== Rattus norvegicus Peroxisomal membrane protein 2 (Pxmp2) ==

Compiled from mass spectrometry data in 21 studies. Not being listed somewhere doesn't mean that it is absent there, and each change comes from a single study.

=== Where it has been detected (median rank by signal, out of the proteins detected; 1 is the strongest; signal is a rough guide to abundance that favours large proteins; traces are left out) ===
primary hepatocytes [#230 of 2200 (1 study)]
liver [#990 of 3400 (11 studies, middle half 760 to 1300)]
kidney tubules [#1400 of 5900 (1 study)]
glomerulus [#2400 of 6200 (1 study)]
kidney [#3000 of 7600 (2 studies, 2100 to 3800)]
heart [#2400 of 4500 (6 studies, 1200 to 3700)]
heart left ventricle [#2400 of 3900 (1 study)]

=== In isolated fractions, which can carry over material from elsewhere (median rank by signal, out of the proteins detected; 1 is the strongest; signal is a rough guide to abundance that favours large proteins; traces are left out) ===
liver, microsomes [#680 of 5400 (1 study)]

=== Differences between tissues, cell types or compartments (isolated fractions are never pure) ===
tubules vs glomeruli, after ex vivo perifusion, in Rattus norvegicus: 2.9x higher (n=3)